RPP1B (Large ribosomal subunit protein P1B) in Saccharomyces cerevisiae

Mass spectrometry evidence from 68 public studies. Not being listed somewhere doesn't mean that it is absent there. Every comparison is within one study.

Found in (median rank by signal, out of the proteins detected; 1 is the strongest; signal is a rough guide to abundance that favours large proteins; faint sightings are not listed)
- colonies; #73 of 2500 (1 study)
- cultured cells; #340 of 3100 (57 studies, middle half 190 to 660)
- meiotic cells; #700 of 2600 (1 study)

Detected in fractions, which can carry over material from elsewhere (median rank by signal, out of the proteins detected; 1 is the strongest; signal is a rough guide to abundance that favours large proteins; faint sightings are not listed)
- cultured cells, nucleus; #43 of 3300 (1 study)
- cultured cells, 24,000 g pellet; #76 of 3400 (1 study)
- cultured cells, 78,000 g pellet; #69 of 2800 (1 study)
- cultured cells, 12,000 g pellet; #99 of 3600 (1 study)
- cultured cells, cytosol; #120 of 2600 (1 study)
- cultured cells, 6,000 g pellet; #150 of 4000 (1 study)
- cultured cells, 1,000 g pellet; #150 of 3900 (1 study)
- cultured cells, soluble fraction; #140 of 2700 (2 studies, 100 to 180)
- cultured cells, insoluble fraction; #180 of 3000 (2 studies, 170 to 200)
- cultured cells, 3,000 g pellet; #210 of 3900 (1 study)
- cultured cells, size-exclusion fraction 6 (high molecular weight); #89 of 580 (1 study)
- cultured cells, size-exclusion fraction 5 (high molecular weight); #110 of 610 (1 study)
- cultured cells, mitochondria; #460 of 2800 (2 studies, 440 to 470)
- cultured cells, ribosomes; #440 of 1900 (1 study)

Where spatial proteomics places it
- ribosome; yeast cells

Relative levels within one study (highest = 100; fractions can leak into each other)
- fractions of cultured cells: 50 kDa filter retentate 100, 100 kDa filter retentate 97, 30 kDa filter retentate 34
- fractions of cultured cells: 78,000 g pellet 100, 24,000 g pellet 44, cytosol 26, 12,000 g pellet 20, down to 3,000 g pellet 11

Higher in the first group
- Hsf1 depletion with Msn2/Msn4 deletion vs wild type, at 42 °C for 60 min, in Saccharomyces cerevisiae cells: 2.3× (n=3)

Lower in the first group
- 42 °C for 60 min vs 25 °C, wild type, in Saccharomyces cerevisiae cells: 1.8× (n=3)
- 42 °C for 60 min vs 25 °C, Hsf1-depleted Msn2/4-deleted cells, in Saccharomyces cerevisiae cells: 2.1× (n=3)
- 2 ug/ml tunicamycin (3 h) vs untreated, in whole-cell homogenate of Saccharomyces cerevisiae (strain SSY122) cells grown in SCD medium: 1.8× (n=3)